panC Pantothenate synthetase, Yersinia pestis [Q8ZBK7]

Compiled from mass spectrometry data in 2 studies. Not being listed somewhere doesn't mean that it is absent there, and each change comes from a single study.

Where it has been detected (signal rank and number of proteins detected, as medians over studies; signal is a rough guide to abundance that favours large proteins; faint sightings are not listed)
  cultured cells — #340 of 1600 (1 study)
  flea proventriculus (Yersinia pestis with Xenopsylla cheopis) — #800 of 1300 (1 study)

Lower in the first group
  Yersinia pestis KIM10+ grown in LB broth at 37 °C to mid-exponential phase | hdfR deletion vs wild type, grown at 37 °C | 1.6-fold (n=5)